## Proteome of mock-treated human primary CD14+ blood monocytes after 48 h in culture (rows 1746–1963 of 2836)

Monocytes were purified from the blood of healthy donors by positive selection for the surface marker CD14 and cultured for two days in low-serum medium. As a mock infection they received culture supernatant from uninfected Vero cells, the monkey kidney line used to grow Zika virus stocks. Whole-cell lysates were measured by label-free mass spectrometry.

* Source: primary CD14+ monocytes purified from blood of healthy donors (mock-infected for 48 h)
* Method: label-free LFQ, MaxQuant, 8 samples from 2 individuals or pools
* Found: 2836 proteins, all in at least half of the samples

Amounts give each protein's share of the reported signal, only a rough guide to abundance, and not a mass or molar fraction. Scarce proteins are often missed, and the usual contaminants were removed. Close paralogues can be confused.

Rank	Gene name	Accession	Abundance (ppm)	Detected in
1746	SDF2L1	Q9HCN8	32	8/8
1747	RFTN1	Q14699	32	8/8
1748	PLOD1	Q02809	32	8/8
1749	ABI1/ABI2	Q8IZP0	32	8/8
1750	ACOT13	Q9NPJ3	32	8/8
1751	ARMC8	Q8IUR7	32	8/8
1752	GNA13	Q14344	32	8/8
1753	UCHL3	P15374	32	8/8
1754	ACTR1B	P42025	32	8/8
1755	RPL37A	P61513	32	8/8
1756	GSPT1	P15170	32	8/8
1757	LSS	P48449	31	8/8
1758	ETV6	P41212	31	8/8
1759	TPR	P12270	31	8/8
1760	MOB3A	Q96BX8	31	8/8
1761	TBC1D15	Q8TC07	31	8/8
1762	IGF2BP2	Q9Y6M1	31	8/8
1763	FECH	P22830	31	8/8
1764	ECPAS	Q5VYK3	31	8/8
1765	SPTLC2	O15270	31	8/8
1766	PRPSAP1	Q14558	31	8/8
1767	SPNS1	Q9H2V7	31	8/8
1768	WDR5	P61964	31	8/8
1769	TIMM50	Q3ZCQ8	31	8/8
1770	PRKRA	O75569	31	8/8
1771	DNAJC10	Q8IXB1	31	8/8
1772	HDHD2	Q9H0R4	31	8/8
1773	SDHC	Q99643	31	8/8
1774	PDE12	Q6L8Q7	31	8/8
1775	KDELR2	P33947	31	8/8
1776	CPSF2	Q9P2I0	31	7/8
1777	DYNC1I2	Q13409	31	8/8
1778	SIGMAR1	Q99720	31	8/8
1779	CYP1B1	Q16678	31	8/8
1780	PSMB6	P28072	31	8/8
1781	RPL36AL/RPL36A	Q969Q0	31	8/8
1782	SMPD4	Q9NXE4	30	8/8
1783	CCAR1	Q8IX12	30	8/8
1784	TOMM70	O94826	30	8/8
1785	EIF5B	O60841	30	8/8
1786	ATP6V0D2	Q8N8Y2	30	8/8
1787	IPO7	O95373	30	8/8
1788	BAG6	P46379	30	8/8
1789	SLC15A4	Q8N697	30	8/8
1790	CSDE1	O75534	30	8/8
1791	LGALS9	O00182	30	8/8
1792	COMMD8	Q9NX08	30	8/8
1793	CTNNBL1	Q8WYA6	30	8/8
1794	PAPSS2	O95340	30	8/8
1795	RAE1	P78406	30	8/8
1796	BCAT1	P54687	30	8/8
1797	HEBP1	Q9NRV9	30	8/8
1798	SEPHS1	P49903	30	8/8
1799	MLKL	Q8NB16	29	8/8
1800	SCPEP1	Q9HB40	29	8/8
1801	CYP20A1	Q6UW02	29	8/8
1802	UNC45A	Q9H3U1	29	8/8
1803	SAMSN1	Q9NSI8	29	8/8
1804	POFUT1	Q9H488	29	8/8
1805	ATXN10	Q9UBB4	29	8/8
1806	CRNKL1	Q9BZJ0	29	8/8
1807	TRAPPC5	Q8IUR0	29	8/8
1808	CLTA	P09496	29	7/8
1809	CUL3	Q13618	29	8/8
1810	GPD1L	Q8N335	29	8/8
1811	NECAP2	Q9NVZ3	29	8/8
1812	INTS1	Q8N201	29	8/8
1813	TIAM1	Q13009	29	8/8
1814	MCTS1	Q9ULC4	29	8/8
1815	TUBA1A/TUBA3D/TUBA3C/…	Q71U36	29	8/8
1816	ACAP1	Q15027	29	8/8
1817	SELENOF	O60613	29	8/8
1818	LUC7L2	Q9Y383	29	8/8
1819	STIM1	Q13586	28	8/8
1820	SRRT	Q9BXP5	28	8/8
1821	PCCA	P05165	28	8/8
1822	KYAT3	Q6YP21	28	8/8
1823	UBLCP1	Q8WVY7	28	8/8
1824	TBRG4	Q969Z0	28	8/8
1825	TMEM165	Q9HC07	28	8/8
1826	ELOVL1	Q9BW60	28	8/8
1827	DBI	P07108	28	8/8
1828	BRIX1	Q8TDN6	28	8/8
1829	DERL1	Q9BUN8	28	8/8
1830	ARAF	P10398	28	8/8
1831	MT-ND1	P03886	28	8/8
1832	DNAJC11	Q9NVH1	28	8/8
1833	TBL1XR1	Q9BZK7	28	8/8
1834	SQSTM1	Q13501	28	8/8
1835	FKBP3	Q00688	28	8/8
1836	POLR2C	P19387	28	8/8
1837	EIF4G1	Q04637	28	8/8
1838	UBE2D1/UBE2D4	P51668	28	8/8
1839	PGRMC2	O15173	28	8/8
1840	ACP2	P11117	27	8/8
1841	F11R	Q9Y624	27	8/8
1842	NUP62	P37198	27	7/8
1843	VPS51	Q9UID3	27	8/8
1844	MRPS27	Q92552	27	8/8
1845	BCL2L13	Q9BXK5	27	8/8
1846	QNG1	Q5T6V5	27	8/8
1847	EXOC5	O00471	27	8/8
1848	TOMM22	Q9NS69	27	8/8
1849	PNKD	Q8N490	27	8/8
1850	DGLUCY	Q7Z3D6	27	4/8
1851	ALDH1A1	P00352	27	8/8
1852	FARSA	Q9Y285	27	8/8
1853	STAT2	P52630	27	8/8
1854	WDR26	Q9H7D7	27	8/8
1855	NUP133	Q8WUM0	27	8/8
1856	SEC24A	O95486	27	8/8
1857	PRRC1	Q96M27	27	8/8
1858	NOMO1/NOMO3/NOMO2	Q15155	27	8/8
1859	WDFY4	Q6ZS81	27	8/8
1860	CD9	P21926	27	8/8
1861	BRCC3	P46736	27	8/8
1862	GPS1	Q13098	27	7/8
1863	ZBED1	O96006	27	8/8
1864	SMS	P52788	27	8/8
1865	ENO2	P09104	27	8/8
1866	SLFN5	Q08AF3	26	8/8
1867	NIF3L1	Q9GZT8	26	8/8
1868	POLR2E	P19388	26	8/8
1869	MRPS34	P82930	26	8/8
1870	SGK3	Q96BR1	26	8/8
1871	RPIA	P49247	26	8/8
1872	WDR37	Q9Y2I8	26	8/8
1873	THOC2	Q8NI27	26	8/8
1874	CLINT1	Q14677	26	8/8
1875	TPM4/TPM2	P67936	26	8/8
1876	NAXE	Q8NCW5	26	8/8
1877	COPE	O14579	26	8/8
1878	ADAP1	O75689	26	8/8
1879	PNKP	Q96T60	26	8/8
1880	ALAD	P13716	26	8/8
1881	PTPN11	Q06124	26	8/8
1882	MTAP	Q13126	26	8/8
1883	GTPBP4	Q9BZE4	26	8/8
1884	SDHD	O14521	26	8/8
1885	UQCR10	Q9UDW1	26	8/8
1886	PTCD3	Q96EY7	26	8/8
1887	MRPL37	Q9BZE1	26	8/8
1888	KBTBD11	O94819	26	8/8
1889	TNPO3	Q9Y5L0	26	8/8
1890	LRCH4	O75427	26	8/8
1891	TOR2A	Q5JU69	26	8/8
1892	WASF2	Q9Y6W5	26	8/8
1893	FDXR	P22570	26	8/8
1894	YIF1B	Q5BJH7	25	8/8
1895	PILRA	Q9UKJ1	25	8/8
1896	HDAC2	Q92769	25	8/8
1897	DCTN1	Q14203	25	8/8
1898	FGD3	Q5JSP0	25	8/8
1899	FGD2	Q7Z6J4	25	7/8
1900	GIT2	Q14161	25	8/8
1901	SEC24D	O94855	25	8/8
1902	BCS1L	Q9Y276	25	8/8
1903	TBK1	Q9UHD2	25	7/8
1904	GNAQ/GNA11	P50148	25	8/8
1905	CBL	P22681	24	8/8
1906	SRP54	P61011	24	8/8
1907	TRAPPC3	O43617	24	8/8
1908	DMXL2	Q8TDJ6	24	8/8
1909	CNOT9	Q92600	24	8/8
1910	DOCK4	Q8N1I0	24	7/8
1911	NDUFS7	O75251	24	8/8
1912	ALG1	Q9BT22	24	8/8
1913	CHP1	Q99653	24	8/8
1914	NDUFS6	O75380	24	8/8
1915	SNX18	Q96RF0	24	8/8
1916	NPTN	Q9Y639	24	8/8
1917	GGCT	O75223	24	8/8
1918	AUP1	Q9Y679	24	8/8
1919	COMMD9	Q9P000	24	8/8
1920	ALB	P02768	24	8/8
1921	ELOC	Q15369	24	7/8
1922	FIBP	O43427	24	8/8
1923	C9orf72	Q96LT7	24	8/8
1924	NADSYN1	Q6IA69	24	8/8
1925	DRG2	P55039	24	8/8
1926	ITGA5	P08648	24	8/8
1927	HNRNPLL	Q8WVV9	24	8/8
1928	CUL1	Q13616	24	8/8
1929	CIAO1	O76071	24	8/8
1930	BABAM2	Q9NXR7	24	8/8
1931	TRAPPC4	Q9Y296	23	8/8
1932	TOR1B	O14657	23	8/8
1933	NEDD8	Q15843	23	8/8
1934	DHRS7B	Q6IAN0	23	8/8
1935	ATP5MJ	P56378	23	8/8
1936	ATP6V1G1	O75348	23	8/8
1937	GOLPH3	Q9H4A6	23	7/8
1938	CARS1	P49589	23	8/8
1939	FCGR2C/FCGR2B	P31995	23	8/8
1940	PRPSAP2	O60256	23	8/8
1941	CHD4	Q14839	23	8/8
1942	NADK2	Q4G0N4	23	8/8
1943	DEF6	Q9H4E7	23	8/8
1944	ALDH7A1	P49419	23	8/8
1945	EVL	Q9UI08	23	8/8
1946	LSM2	Q9Y333	23	8/8
1947	NUCB2	P80303	23	8/8
1948	JUP	P14923	23	7/8
1949	GNA14	O95837	23	8/8
1950	CENPF	P49454	23	8/8
1951	MTMR6	Q9Y217	23	8/8
1952	TRAF1	Q13077	23	8/8
1953	VAMP7	P51809	23	8/8
1954	NQO2	P16083	23	8/8
1955	LIG3	P49916	23	8/8
1956	STAT5A	P42229	23	8/8
1957	PSIP1	O75475	23	8/8
1958	SAP18	O00422	23	8/8
1959	CWF19L1	Q69YN2	23	8/8
1960	CD55	P08174	23	8/8
1961	VPS26B	Q4G0F5	23	8/8
1962	MCM3	P25205	23	8/8
1963	STRN	O43815	23	8/8